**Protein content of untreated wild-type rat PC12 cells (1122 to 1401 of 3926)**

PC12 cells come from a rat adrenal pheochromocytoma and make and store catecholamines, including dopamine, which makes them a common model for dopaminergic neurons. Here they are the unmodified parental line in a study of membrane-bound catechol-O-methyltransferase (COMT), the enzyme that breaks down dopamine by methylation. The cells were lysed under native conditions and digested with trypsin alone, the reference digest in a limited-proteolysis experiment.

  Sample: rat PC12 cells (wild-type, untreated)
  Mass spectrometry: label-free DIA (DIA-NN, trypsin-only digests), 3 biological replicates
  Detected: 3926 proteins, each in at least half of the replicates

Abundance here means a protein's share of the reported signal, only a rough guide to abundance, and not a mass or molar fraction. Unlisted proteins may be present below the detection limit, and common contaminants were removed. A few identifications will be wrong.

  Cdk5 Cyclin-dependent kinase 5: 140 ppm
  Gfus GDP-L-fucose synthase: 140 ppm
  Ppid Peptidyl-prolyl cis-trans isomerase D: 140 ppm
  Ipo4 Importin 4: 140 ppm
  Umps Uridine 5'-monophosphate synthase: 140 ppm
  Plec Plectin: 140 ppm
  Nelfb Negative elongation factor complex member B: 140 ppm
  Ro60 Ro60, Y RNA binding protein: 130 ppm
  Gla Alpha-galactosidase: 130 ppm
  Mcrip1 Mapk-regulated corepressor-interacting protein 1: 130 ppm
  Fam114a1 Family with sequence similarity 114, member A1: 130 ppm
  Hagh Hydroxyacylglutathione hydrolase, mitochondrial: 130 ppm
  Asl Argininosuccinate lyase: 130 ppm
  Hat1 Histone acetyltransferase type B catalytic subunit: 130 ppm
  Dohh Deoxyhypusine hydroxylase: 130 ppm
  Fnta Protein farnesyltransferase/geranylgeranyltransferase type-1 subunit alpha: 130 ppm
  Idh2 Isocitrate dehydrogenase [NADP], mitochondrial: 130 ppm
  Ckap5 Cytoskeleton associated protein 5: 130 ppm
  Babam1 BRISC and BRCA1-A complex member 1: 130 ppm
  Vps28 Vacuolar protein sorting-associated protein 28 homolog: 130 ppm
  Nit2 Omega-amidase NIT2: 130 ppm
  Appl1 Adaptor protein, phosphotyrosine interacting with PH domain and leucine zipper 1: 130 ppm
  Tsr1 Pre-rRNA-processing protein TSR1 homolog: 130 ppm
  Arsb Arylsulfatase B: 130 ppm
  Tnpo1 Transportin-1: 130 ppm
  Ube2z Ubiquitin-conjugating enzyme E2 Z: 130 ppm
  Ctbp2 C-terminal-binding protein 2: 130 ppm
  Osgep tRNA N6-adenosine threonylcarbamoyltransferase: 130 ppm
  Gripap1 GRIP1-associated protein 1: 130 ppm
  Ube2c Ubiquitin-conjugating enzyme E2 C: 130 ppm
  Smpdl3b Acid sphingomyelinase-like phosphodiesterase: 130 ppm
  App Amyloid-beta precursor protein: 130 ppm
  Pcid2 PCI domain-containing protein 2: 130 ppm
  Ppm1g Protein phosphatase 1G: 130 ppm
  Tfrc Transferrin receptor protein 1: 130 ppm
  Ppm1b Protein phosphatase 1B: 130 ppm
  Agfg1 Arf-GAP domain and FG repeat-containing protein 1: 130 ppm
  Prkar1a cAMP-dependent protein kinase type I-alpha regulatory subunit: 130 ppm
  Ubap2 Ubiquitin-associated protein 2: 130 ppm
  Dync1li1 Cytoplasmic dynein 1 light intermediate chain 1: 130 ppm
  Acat1 Acetyl-CoA acetyltransferase, mitochondrial: 130 ppm
  Pgm2 Phosphoglucomutase 2: 130 ppm
  Hook3 Protein Hook homolog 3: 130 ppm
  Hnrnpul1 Heterogeneous nuclear ribonucleoprotein U-like 1: 130 ppm
  Abcf3 ATP-binding cassette sub-family F member 3: 130 ppm
  Myo1c Unconventional myosin-Ic: 130 ppm
  Vps16 Vacuolar protein sorting-associated protein 16 homolog: 130 ppm
  Nucb1 Nucleobindin-1: 130 ppm
  Otud6b ubiquitinyl hydrolase 1: 130 ppm
  Alyref Aly/REF export factor: 130 ppm
  Aimp2 Aminoacyl tRNA synthase complex-interacting multifunctional protein 2: 130 ppm
  Aldh4a1 Multifunctional fusion protein: 130 ppm
  Gmds GDP-mannose 4,6 dehydratase: 130 ppm
  Tbcb Tubulin-folding cofactor B: 130 ppm
  B2m Beta-2-microglobulin: 130 ppm
  Eif2a Eukaryotic translation initiation factor 2A: 130 ppm
  Cox17 Cytochrome c oxidase copper chaperone COX17: 130 ppm
  Nqo1 NAD(P)H dehydrogenase [quinone] 1: 130 ppm
  Aldoart2 Fructose-bisphosphate aldolase: 130 ppm
  Sart3 Spliceosome associated factor 3, U4/U6 recycling protein: 130 ppm
  Gstt2 Glutathione S-transferase theta-2: 130 ppm
  Zwint Outer kinetochore KNL1 complex subunit ZWINT: 130 ppm
  Tigar Fructose-2,6-bisphosphatase TIGAR: 130 ppm
  Naa50 N-alpha-acetyltransferase 50: 130 ppm
  Stat5b Signal transducer and activator of transcription: 130 ppm
  Carm1 Histone-arginine methyltransferase CARM1: 130 ppm
  Nudt14 Uridine diphosphate glucose pyrophosphatase NUDT14: 130 ppm
  Ctbp1 C-terminal-binding protein 1: 130 ppm
  Uap1l1 UDP-N-acetylhexosamine pyrophosphorylase-like protein 1: 130 ppm
  Zfp207 Zinc finger protein 207: 130 ppm
  Eif2b2 Translation initiation factor eIF2B subunit beta: 130 ppm
  Hid1 HID1 domain containing: 130 ppm
  Arhgap1 Rho GTPase activating protein 1: 130 ppm
  Bcl7a B-cell CLL/lymphoma 7 protein family member A: 120 ppm
  Septin9 Septin-9: 120 ppm
  Prkcd Protein kinase C delta type: 120 ppm
  Aak1 AP2-associated protein kinase 1: 120 ppm
  Oxsr1 Serine/threonine-protein kinase OSR1: 120 ppm
  Sfpq Splicing factor proline and glutamine rich: 120 ppm
  Ces1d Carboxylesterase 1D: 120 ppm
  Tpm1 Tropomyosin 1: 120 ppm
  Snrpf Small nuclear ribonucleoprotein F: 120 ppm
  Rad51 DNA repair protein RAD51 homolog: 120 ppm
  Npc2 NPC intracellular cholesterol transporter 2: 120 ppm
  Fbln1 Fibulin-1: 120 ppm
  Hk2 Hexokinase-2: 120 ppm
  Pcyt1a Choline-phosphate cytidylyltransferase A: 120 ppm
  Nudt21 Cleavage and polyadenylation specificity factor subunit 5: 120 ppm
  Rpl9 Large ribosomal subunit protein uL6: 120 ppm
  Luc7l2 RNA-binding protein Luc7-like: 120 ppm
  Mob4 MOB-like protein phocein: 120 ppm
  Cdkn1b Cyclin-dependent kinase inhibitor 1B: 120 ppm
  Klc2 Kinesin light chain: 120 ppm
  Trmt61a tRNA (adenine(58)-N(1))-methyltransferase catalytic subunit TRMT61A: 120 ppm
  Cmas N-acylneuraminate cytidylyltransferase: 120 ppm
  Paip1 Polyadenylate-binding protein-interacting protein 1: 120 ppm
  Srp9 Signal recognition particle 9 kDa protein: 120 ppm
  Cops7b COP9 signalosome subunit 7B: 120 ppm
  Lrba Lipopolysaccharide-responsive and beige-like anchor protein: 120 ppm
  Btf3 Transcription factor BTF3: 120 ppm
  Ncbp1 Nuclear cap-binding protein subunit 1: 120 ppm
  Tsc22d3 TSC22 domain family protein 3: 120 ppm
  Pclaf PCNA-associated factor: 120 ppm
  Sra1 Steroid receptor RNA activator 1: 120 ppm
  Ilkap Integrin-linked kinase-associated serine/threonine phosphatase 2C: 120 ppm
  Usp24 ubiquitinyl hydrolase 1: 120 ppm
  Ankfy1 Rabankyrin-5: 120 ppm
  Aacs Acetoacetyl-CoA synthetase: 120 ppm
  Dync2h1 Cytoplasmic dynein 2 heavy chain 1: 120 ppm
  Fam136a Protein FAM136A: 120 ppm
  Ube2k Ubiquitin-conjugating enzyme E2 K: 120 ppm
  Naxd ATP-dependent (S)-NAD(P)H-hydrate dehydratase: 120 ppm
  Cbx1 Chromobox 1: 120 ppm
  Enpp5 Ectonucleotide pyrophosphatase/phosphodiesterase family member 5: 120 ppm
  Eea1 Early endosome antigen 1: 120 ppm
  Csnk2a1 Casein kinase II subunit alpha: 120 ppm
  Dnajc9 DnaJ heat shock protein family (Hsp40) member C9: 120 ppm
  Eif1a Eukaryotic translation initiation factor 1A: 120 ppm
  Pcdh1 Protocadherin 1: 120 ppm
  Nudcd1 NudC domain-containing protein 1: 120 ppm
  Snrnp70 U1 small nuclear ribonucleoprotein 70 kDa: 120 ppm
  Ddx39a ATP-dependent RNA helicase DDX39A: 120 ppm
  Gtf2a1 Transcription initiation factor IIA subunit 1: 120 ppm
  Pitpna Phosphatidylinositol transfer protein alpha isoform: 120 ppm
  Map2 Microtubule-associated protein 2: 120 ppm
  Phf5a PHD finger-like domain-containing protein 5A: 120 ppm
  Uck2 Uridine-cytidine kinase 2: 120 ppm
  Rnf114 E3 ubiquitin-protein ligase RNF114: 120 ppm
  Ppp1r14c Protein phosphatase 1 regulatory subunit 14C: 120 ppm
  Dnajc8 DnaJ homolog subfamily C member 8: 120 ppm
  Clic4 Chloride intracellular channel protein: 120 ppm
  Aldoc Fructose-bisphosphate aldolase C: 120 ppm
  Huwe1 E3 ubiquitin-protein ligase HUWE1: 120 ppm
  Gba1 Glucosylceramidase: 120 ppm
  Ckb Creatine kinase B-type: 120 ppm
  Rida 2-iminobutanoate/2-iminopropanoate deaminase: 120 ppm
  Pdxk Pyridoxal kinase: 120 ppm
  Usp9x ubiquitinyl hydrolase 1: 110 ppm
  Eif4g2 Eukaryotic translation initiation factor 4 gamma 2: 110 ppm
  Gnb2 Guanine nucleotide-binding protein G(I)/G(S)/G(T) subunit beta-2: 110 ppm
  Ampd2 AMP deaminase 2: 110 ppm
  Eif2s2 Eukaryotic translation initiation factor 2 subunit 2: 110 ppm
  Dctpp1 dCTP pyrophosphatase 1: 110 ppm
  Fah Fumarylacetoacetase: 110 ppm
  Gmpr2 GMP reductase: 110 ppm
  Nt5c3b 7-methylguanosine phosphate-specific 5'-nucleotidase: 110 ppm
  Pls3 Plastin-3: 110 ppm
  Cnot9 CCR4-NOT transcription complex subunit 9: 110 ppm
  Tmem106b Transmembrane protein 106B: 110 ppm
  Arf5 ADP-ribosylation factor 5: 110 ppm
  Fam98b-ps1 Family with sequence similarity 98, member B, pseudogene 1: 110 ppm
  Tbl1x TBL1X/Y related 1: 110 ppm
  Rfc2 Replication factor C subunit 2: 110 ppm
  Znrd2 Zinc ribbon domain containing 2: 110 ppm
  Ppp1r2 Protein phosphatase inhibitor 2: 110 ppm
  Ppia-ps13 Peptidyl-prolyl cis-trans isomerase: 110 ppm
  Gtf2f2 General transcription factor IIF subunit 2: 110 ppm
  Tax1bp3 Tax1-binding protein 3: 110 ppm
  Alkbh5 RNA demethylase ALKBH5: 110 ppm
  Mbnl1 Muscleblind-like splicing regulator 1: 110 ppm
  Nusap1 Nucleolar and spindle associated protein 1: 110 ppm
  Pabpn1 Polyadenylate-binding protein 2: 110 ppm
  Smyd5 Protein-lysine N-trimethyltransferase SMYD5: 110 ppm
  Ppm1a Protein phosphatase 1A: 110 ppm
  Pola1 DNA polymerase: 110 ppm
  Decr1 2,4-dienoyl-CoA reductase [(3E)-enoyl-CoA-producing], mitochondrial: 110 ppm
  Trnt1 CCA tRNA nucleotidyltransferase 1, mitochondrial: 110 ppm
  Ssna1 SS nuclear autoantigen 1: 110 ppm
  Sec24a SEC24 homolog A, COPII coat complex component: 110 ppm
  Stmn2 Stathmin-2: 110 ppm
  Nefm Neurofilament medium polypeptide: 110 ppm
  Rrp12 Ribosomal RNA processing 12: 110 ppm
  Hnrnpl Heterogeneous nuclear ribonucleoprotein L: 110 ppm
  Uggt1 UDP-glucose:glycoprotein glucosyltransferase 1: 110 ppm
  Pdcd4 Programmed cell death protein 4: 110 ppm
  Htra2 HtrA serine peptidase 2: 110 ppm
  Ube2h Ubiquitin-conjugating enzyme E2 H: 110 ppm
  Pdcd6 Programmed cell death protein 6: 110 ppm
  Ipo9 Importin 9: 110 ppm
  Pspc1 Paraspeckle component 1: 110 ppm
  Eps8l2 Epidermal growth factor receptor kinase substrate 8-like protein 2: 110 ppm
  Cops3 COP9 signalosome complex subunit 3: 110 ppm
  Gnl1 Guanine nucleotide-binding protein-like 1: 110 ppm
  Psmg3 Proteasome assembly chaperone 3: 110 ppm
  Magoh Protein mago nashi homolog: 110 ppm
  Lmna Lamin A/C: 110 ppm
  Nub1 NEDD8 ultimate buster 1: 110 ppm
  P56571 ES1 protein homolog, mitochondrial: 110 ppm
  Dym Dymeclin: 110 ppm
  Ppp2r5d Serine/threonine-protein phosphatase 2A 56 kDa regulatory subunit: 110 ppm
  Supt4h1 SPT4 homolog, DSIF elongation factor subunit: 110 ppm
  Tmpo Solute carrier family 25 member 3: 110 ppm
  Dld Dihydrolipoyl dehydrogenase, mitochondrial: 110 ppm
  Snrpe Small nuclear ribonucleoprotein E: 110 ppm
  Snw1 SNW domain-containing protein 1: 110 ppm
  Sf3b3 Splicing factor 3B subunit 3: 110 ppm
  Riox2 Ribosomal oxygenase 2: 110 ppm
  Ccdc92 Coiled-coil domain containing 92: 110 ppm
  Tacc3 Transforming, acidic coiled-coil containing protein 3: 110 ppm
  Engase mannosyl-glycoprotein endo-beta-N-acetylglucosaminidase: 110 ppm
  Shmt2 Serine hydroxymethyltransferase: 110 ppm
  Fuca2 Plasma alpha-L-fucosidase: 110 ppm
  Ccar2 Cell cycle and apoptosis regulator 2: 110 ppm
  Qki KH domain-containing RNA-binding protein QKI: 110 ppm
  Ppp4r2 Protein phosphatase 4, regulatory subunit 2: 110 ppm
  Nbea Neurobeachin: 110 ppm
  Nat2 Arylamine N-acetyltransferase 2: 110 ppm
  Snx27 Sorting nexin 27: 110 ppm
  Fh Fumarate hydratase, mitochondrial: 110 ppm
  Ddx42 ATP-dependent RNA helicase DDX42: 110 ppm
  Nek9 Serine/threonine-protein kinase Nek9: 110 ppm
  Tle3 Transducin-like enhancer protein 3: 110 ppm
  Tia1 TIA1 cytotoxic granule-associated RNA binding protein: 110 ppm
  Sub1 Activated RNA polymerase II transcriptional coactivator p15: 110 ppm
  Cacna2d1 Calcium voltage-gated channel auxiliary subunit alpha2delta 1: 110 ppm
  Xrcc6 5'-deoxyribose-5-phosphate lyase Ku70: 110 ppm
  Zfp428 Zinc finger protein 428: 110 ppm
  Tufm Elongation factor Tu, mitochondrial: 110 ppm
  Acbd3 Golgi resident protein GCP60: 100 ppm
  Ube2v2 Ubiquitin-conjugating enzyme E2 variant 2: 100 ppm
  Cdkn2c Cyclin-dependent kinase 4 inhibitor C: 100 ppm
  Arhgap17 Rho GTPase-activating protein 17: 100 ppm
  Ptpn23 Protein tyrosine phosphatase, non-receptor type 23: 100 ppm
  Rheb GTP-binding protein Rheb: 100 ppm
  Echdc1 Ethylmalonyl-CoA decarboxylase: 100 ppm
  Rps6ka3 Ribosomal protein S6 kinase: 100 ppm
  Creld2 Protein disulfide isomerase Creld2: 100 ppm
  Rabep1 Rabaptin, RAB GTPase binding effector protein 1: 100 ppm
  Srxn1 Sulfiredoxin-1: 100 ppm
  Itpa Inosine triphosphate pyrophosphatase: 100 ppm
  Aip AH receptor-interacting protein: 100 ppm
  Ecpas Proteasome adapter and scaffold protein ECM29: 100 ppm
  Serbp1 SERPINE1 mRNA-binding protein 1: 100 ppm
  Ube4b Ubiquitin conjugation factor E4: 100 ppm
  Parp3 Poly [ADP-ribose] polymerase: 100 ppm
  Lypla2 Acyl-protein thioesterase 2: 100 ppm
  U2af1 U2 small nuclear RNA auxiliary factor 1: 100 ppm
  Pcyt2 Ethanolamine-phosphate cytidylyltransferase: 100 ppm
  Shtn1 Shootin-1: 100 ppm
  Ciao1 Probable cytosolic iron-sulfur protein assembly protein CIAO1: 100 ppm
  Tab1 TGF-beta activated kinase 1/MAP3K7 binding protein 1: 100 ppm
  Siae Sialate O-acetylesterase: 100 ppm
  Hyou1 Hypoxia up-regulated protein 1: 100 ppm
  Aarsd1 Alanyl-tRNA editing protein Aarsd1: 100 ppm
  Sf3b1 Splicing factor 3B subunit 1: 100 ppm
  Timm8a Mitochondrial import inner membrane translocase subunit Tim8 A: 100 ppm
  Chmp2b Charged multivesicular body protein 2B: 100 ppm
  Wbp11 WW domain-binding protein 11: 100 ppm
  Map1lc3b Microtubule-associated protein 1 light chain 3 beta: 100 ppm
  Nit1 Deaminated glutathione amidase: 100 ppm
  Sec23ip SEC23-interacting protein: 100 ppm
  Abraxas2 Abraxas 2, BRISC complex subunit: 100 ppm
  Nudcd3 NudC domain containing 3: 100 ppm
  Pold1 DNA polymerase delta catalytic subunit: 100 ppm
  Rcn1 Reticulocalbin-1: 100 ppm
  Get4 Sad1 and UNC84 domain containing 1: 100 ppm
  Ramac RNA guanine-7 methyltransferase activating subunit: 100 ppm
  Map1s Microtubule-associated protein 1S: 100 ppm
  Vps52 Vacuolar protein sorting-associated protein 52 homolog: 100 ppm
  Ctnnb1 Catenin beta-1: 99 ppm
  Vps25 Vacuolar protein-sorting-associated protein 25: 99 ppm
  Parp14 Poly [ADP-ribose] polymerase: 99 ppm
  Upf1 Regulator of nonsense transcripts 1: 99 ppm
  Ctps2 CTP synthase 2: 99 ppm
  Snx6 Sorting nexin: 99 ppm
  Ccdc22 Coiled-coil domain-containing protein 22: 99 ppm
  Myh14 Myosin heavy chain 14: 99 ppm
  Chd4 Chromodomain-helicase-DNA-binding protein 4: 99 ppm
  Rraga Ras-related GTP-binding protein A: 99 ppm
  Eef1d Elongation factor 1-delta: 99 ppm
  Gmppa Mannose-1-phosphate guanylyltransferase regulatory subunit alpha: 99 ppm
  Fto Alpha-ketoglutarate-dependent dioxygenase FTO: 99 ppm
  Prim2 DNA primase large subunit: 99 ppm
  Nfkbib NF-kappa-B inhibitor beta: 98 ppm
  Cygb Cytoglobin: 98 ppm
  Exosc8 Ribosomal RNA-processing protein 43: 98 ppm
  Ubr4 Ubiquitin protein ligase E3 component n-recognin 4: 98 ppm
  Stx12 Syntaxin-12: 98 ppm
  Efhd2 EF-hand domain-containing protein D2: 98 ppm
  Cfb Complement factor B: 98 ppm